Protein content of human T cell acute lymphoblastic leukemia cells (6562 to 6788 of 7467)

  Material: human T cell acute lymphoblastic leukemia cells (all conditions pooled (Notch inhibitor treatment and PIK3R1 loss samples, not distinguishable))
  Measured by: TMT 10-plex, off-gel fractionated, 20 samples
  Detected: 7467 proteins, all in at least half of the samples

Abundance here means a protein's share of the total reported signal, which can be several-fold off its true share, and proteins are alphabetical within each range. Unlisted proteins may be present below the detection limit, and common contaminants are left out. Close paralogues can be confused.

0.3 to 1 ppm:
  A0A286YET3, GDP-D-glucose phosphorylase 1
  AASDH, Beta-alanine-activating enzyme
  ABCC4, ATP-binding cassette sub-family C member 4
  ABCC5, ATP-binding cassette sub-family C member 5
  ABHD5, 1-acylglycerol-3-phosphate O-acyltransferase ABHD5
  ADAT1, tRNA-specific adenosine deaminase 1
  ADGRE5, Adhesion G protein-coupled receptor E5
  AKIRIN2, Akirin-2
  AKTIP, AKT-interacting protein
  ALKBH7, Alpha-ketoglutarate-dependent dioxygenase alkB homolog 7, mitochondrial
  ALS2, Alsin
  AP5S1, AP-5 complex subunit sigma-1
  APPBP2, Amyloid protein-binding protein 2
  ARRDC1, Arrestin domain-containing protein 1
  ARVCF, Armadillo repeat protein deleted in velo-cardio-facial syndrome
  ASB1, Ankyrin repeat and SOCS box protein 1
  ASB3, Ankyrin repeat and SOCS box protein 3
  ATG9A, Autophagy-related protein 9A
  BCL2L12, Bcl-2-like protein 12
  BET1L, BET1-like protein
  BIRC2, Baculoviral IAP repeat-containing protein 2
  BRAT1, Integrator complex assembly factor BRAT1
  BRME1, Break repair meiotic recombinase recruitment factor 1
  BRPF3, Bromodomain and PHD finger-containing protein 3
  C11orf96, Uncharacterized protein C11orf96
  C1orf122, Uncharacterized protein C1orf122
  C1orf43, Protein C1orf43
  C2orf69, Mitochondrial protein C2orf69
  C6orf89, Bombesin receptor-activated protein C6orf89
  C9orf85, Uncharacterized protein C9orf85
  CA2, Carbonic anhydrase 2
  CABLES1, CDK5 and ABL1 enzyme substrate 1
  CAPN15, Calpain-15
  CASS4, Cas scaffolding protein family member 4
  CASTOR2, Cytosolic arginine sensor for mTORC1 subunit 2
  CCDC102A, Coiled-coil domain-containing protein 102A
  CCDC106, Coiled-coil domain-containing protein 106
  CCDC92, Coiled-coil domain-containing protein 92
  CD55, Complement decay-accelerating factor
  CENPM, Centromere protein M
  CETN3, Centrin-3
  CHD7, Chromodomain-helicase-DNA-binding protein 7
  CLTCL1, Clathrin heavy chain 2
  COMMD5, COMM domain-containing protein 5
  COQ8B, Atypical kinase COQ8B, mitochondrial
  CPLX1, Complexin-1
  CRAMP1, Protein cramped-like
  CTSW, Cathepsin W
  CTU1, Cytoplasmic tRNA 2-thiolation protein 1
  CUL7, Cullin-7
  DAGLB, Diacylglycerol lipase-beta
  DCAF16, DDB1- and CUL4-associated factor 16
  DCAF5, DDB1- and CUL4-associated factor 5
  DCLRE1B, 5' exonuclease Apollo
  DDHD1, Phospholipase DDHD1
  DEGS1, Sphingolipid delta(4)-desaturase DES1
  DGKD, Diacylglycerol kinase delta
  DMTF1, Cyclin-D-binding Myb-like transcription factor 1
  DNAH8, Dynein heavy chain 8, axonemal
  DNAJB9, DnaJ homolog subfamily B member 9
  DPH7, Diphthine methyltransferase
  DTNB, Dystrobrevin
  DTWD2, tRNA-uridine aminocarboxypropyltransferase 2
  DYRK3, Dual specificity tyrosine-phosphorylation-regulated kinase 3
  E2F8, Transcription factor E2F8
  EFNB1, Ephrin-B1
  ELAC1, Zinc phosphodiesterase ELAC protein 1
  ENSEMBL:ENSBTAP00000025008, (Bos taurus) hypothetical protein
  ERGIC2, Endoplasmic reticulum-Golgi intermediate compartment protein 2
  EURL, Protein EURL homolog
  EZH1, Histone-lysine N-methyltransferase EZH1
  FAAP20, Fanconi anemia core complex-associated protein 20
  FAAP24, Fanconi anemia core complex-associated protein 24
  FAM124B, Protein FAM124B
  FAM171A2, Protein FAM171A2
  FAM18B1, Golgi apparatus membrane protein TVP23 homolog
  FAM234B, Protein FAM234B
  FAR2, Fatty acyl-CoA reductase 2
  FBLL1, RNA 2'-O-methyltransferase FBLL1
  FBXO46, F-box only protein 46
  FBXW11, F-box/WD repeat-containing protein 11
  FHIP2B, FHF complex subunit HOOK-interacting protein 2B
  FOXRED2, FAD-dependent oxidoreductase domain-containing protein 2
  FZR1, Fizzy-related protein homolog
  GPSM3, G-protein-signaling modulator 3
  GRID2IP, Delphilin
  HBP1, HMG box-containing protein 1
  HDAC5, Histone deacetylase 5
  HECA, Headcase protein homolog
  HIVEP3, Transcription factor HIVEP3
  HLA-E, HLA class I histocompatibility antigen, alpha chain E
  HMGCR, 3-hydroxy-3-methylglutaryl-coenzyme A reductase
  HOMER3, Homer protein homolog 3
  ICMT, Protein-S-isoprenylcysteine O-methyltransferase
  IDNK, Probable gluconokinase
  IFIT2, Interferon-induced protein with tetratricopeptide repeats 2
  IFNAR1, Interferon alpha/beta receptor 1
  IFT52, Intraflagellar transport protein 52 homolog
  IKZF5, Zinc finger protein Pegasus
  ILRUN, Protein ILRUN
  IRS1, Insulin receptor substrate 1
  ITGA1, Integrin alpha-1
  ITPKB, Inositol-trisphosphate 3-kinase B
  JARID2, Protein Jumonji
  JRK, Jerky protein homolog
  KCTD12, BTB/POZ domain-containing protein KCTD12
  KCTD20, BTB/POZ domain-containing protein KCTD20
  KIAA0232, Uncharacterized protein KIAA0232
  KIF1C, Kinesin-like protein KIF1C
  KIFC3, Kinesin-like protein
  KLF12, Krueppel-like factor 12
  KLHDC7B, Kelch domain-containing protein 7B
  KLHL36, Kelch-like protein 36
  KMT5C, Histone-lysine N-methyltransferase KMT5C
  LARP6, La-related protein 6
  LCMT2, tRNA wybutosine-synthesizing protein 4
  LRIG2, Leucine-rich repeats and immunoglobulin-like domains protein 2
  LRRC14, Leucine-rich repeat-containing protein 14
  LSMD1, N-alpha-acetyltransferase 38, NatC auxiliary subunit
  MACIR, Macrophage immunometabolism regulator
  MAN2B2, Epididymis-specific alpha-mannosidase
  MAP2K5, Dual specificity mitogen-activated protein kinase kinase 5
  MAP3K11, Mitogen-activated protein kinase kinase kinase 11
  MAPK8IP3, C-Jun-amino-terminal kinase-interacting protein 3
  MAPKAPK5, MAP kinase-activated protein kinase 5
  MAST4, Microtubule-associated serine/threonine-protein kinase 4
  MED21, Mediator of RNA polymerase II transcription subunit 21
  METTL9, Protein-L-histidine N-pros-methyltransferase
  MMADHC, Cobalamin trafficking protein CblD
  MUL1, Mitochondrial ubiquitin ligase activator of NFKB 1
  MUTYH, Adenine DNA glycosylase
  MYH11, Myosin-11
  NAB1, NGFI-A-binding protein 1
  NEK2, Serine/threonine-protein kinase Nek2
  NFE2L1, Endoplasmic reticulum membrane sensor NFE2L1
  NPHP3, Nephrocystin-3
  NR2C1, Nuclear receptor subfamily 2 group C member 1
  NR3C1, Glucocorticoid receptor
  NUS1, Dehydrodolichyl diphosphate synthase complex subunit NUS1
  OSBPL5, Oxysterol-binding protein-related protein 5
  PANK1, Pantothenate kinase 1
  PASK, PAS domain-containing serine/threonine-protein kinase
  PDE4DIP, Myomegalin
  PFKFB3, 6-phosphofructo-2-kinase
  PIP5K1C, Phosphatidylinositol 4-phosphate 5-kinase type-1 gamma
  PKP4, Plakophilin-4
  PLCL2, Inactive phospholipase C-like protein 2
  POLI, DNA polymerase iota
  POLL, DNA polymerase lambda
  PPP2R2D, Serine/threonine-protein phosphatase 2A 55 kDa regulatory subunit B delta isoform
  PPP2R3B, Serine/threonine-protein phosphatase 2A regulatory subunit B'' subunit beta
  PPP2R3C, Serine/threonine-protein phosphatase 2A regulatory subunit B'' subunit gamma
  PRDM11, PR domain-containing protein 11
  PRKCE, Protein kinase C epsilon type
  PRKX, cAMP-dependent protein kinase catalytic subunit PRKX
  PTCD2, Pentatricopeptide repeat-containing protein 2, mitochondrial
  PTP4A1, Protein tyrosine phosphatase type IVA 1
  PTPN22, Tyrosine-protein phosphatase non-receptor type 22
  PTPN9, Tyrosine-protein phosphatase non-receptor type 9
  PTPRE, Receptor-type tyrosine-protein phosphatase epsilon
  PWWP3A, PWWP domain-containing DNA repair factor 3A
  RAB11FIP5, Rab11 family-interacting protein 5
  RGL2, Ral guanine nucleotide dissociation stimulator-like 2
  RIT1, GTP-binding protein Rit1
  RNF146, E3 ubiquitin-protein ligase RNF146
  RPE, Ribulose-phosphate 3-epimerase
  RTTN, Rotatin
  RWDD2B, RWD domain-containing protein 2B
  SCARB1, SCARB1 protein
  SELENOO, Protein adenylyltransferase SelO, mitochondrial
  SENP8, Sentrin-specific protease 8
  SH3RF1, E3 ubiquitin-protein ligase SH3RF1
  SLC30A6, Solute carrier family 30 (Zinc transporter), member 6, isoform CRA_b
  SLC33A1, Acetyl-coenzyme A transporter 1
  SLC45A4, Solute carrier family 45 member 4
  SLC9A6, Sodium/hydrogen exchanger 6
  SMCR7L, Mitochondrial dynamics protein MID51
  SMUG1, Single-strand selective monofunctional uracil DNA glycosylase
  SOX4, Transcription factor SOX-4
  SPATA2, Spermatogenesis-associated protein 2
  SPIDR, DNA repair-scaffolding protein
  SRGAP3, SLIT-ROBO Rho GTPase-activating protein 3
  SYNJ2BP-COX16, Cytochrome c oxidase assembly protein COX16 homolog, mitochondrial
  TBC1D25, TBC1 domain family member 25
  TBC1D31, TBC1 domain family member 31
  TBPL1, TATA box-binding protein-like 1
  TERF1, Telomeric repeat-binding factor 1
  TIGD1, Tigger transposable element-derived protein 1
  TOR2A, Torsin-2A
  TP53I3, Quinone oxidoreductase PIG3
  TRAPPC2B, Trafficking protein particle complex subunit 2B
  TRDMT1, tRNA (cytosine(38)-C(5))-methyltransferase
  TRIM11, E3 ubiquitin-protein ligase TRIM11
  TRIM14, Tripartite motif-containing protein 14
  TRPM7, Transient receptor potential cation channel subfamily M member 7
  TRPV2, Transient receptor potential cation channel subfamily V member 2
  TTPAL, Alpha-tocopherol transfer protein-like
  TUSC2, Tumor suppressor candidate 2
  USP40, Ubiquitin carboxyl-terminal hydrolase 40
  USP51, Ubiquitin carboxyl-terminal hydrolase 51
  USP54, Ubiquitin carboxyl-terminal hydrolase 54
  VHL, von Hippel-Lindau disease tumor suppressor
  VSIR, V-type immunoglobulin domain-containing suppressor of T-cell activation
  XPO6, Exportin-6
  XPR1, Solute carrier family 53 member 1
  ZBTB25, Zinc finger and BTB domain-containing protein 25
  ZBTB44, Zinc finger and BTB domain-containing protein 44
  ZBTB8A, Zinc finger and BTB domain-containing protein 8A
  ZIM3, Zinc finger imprinted 3
  ZNF227, Zinc finger protein 227
  ZNF260, Zinc finger protein 260
  ZNF268, Zinc finger protein 268
  ZNF28, Zinc finger protein 28
  ZNF414, Zinc finger protein 414
  ZNF561, Zinc finger protein 561
  ZNF567, Zinc finger protein 567
  ZNF57, Zinc finger protein 57
  ZNF623, Zinc finger protein 623
  ZNF682, ZNF682 protein
  ZNF70, Zinc finger protein 70
  ZNF766, Zinc finger protein 766
  ZNF772, Zinc finger protein 772
  ZNF816, Zinc finger protein 816
  ZNF827, Zinc finger protein 827
  ZNF837, Zinc finger protein 837
  ZNF841, Zinc finger protein 841
  ZNHIT1, Zinc finger HIT domain-containing protein 1